Title: Ugt301D1 – UDP-glucuronosyltransferase, Drosophila melanogaster [Q9VJ81]

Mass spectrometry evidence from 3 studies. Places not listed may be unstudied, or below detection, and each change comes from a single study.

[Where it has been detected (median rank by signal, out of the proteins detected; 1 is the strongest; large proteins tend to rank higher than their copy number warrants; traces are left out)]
  prepupa — #3300 of 6900 (1 study)
  larva — #3000 of 5100 (2 studies, 2900 to 3000)

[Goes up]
  Drosophila melanogaster prepupae | Lsp2 knockdown vs control | 2.5× (n=6)

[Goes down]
  dissected guts of adult female Drosophila melanogaster | P. entomophila infection (16 h) vs uninfected | 1.7× (n=5)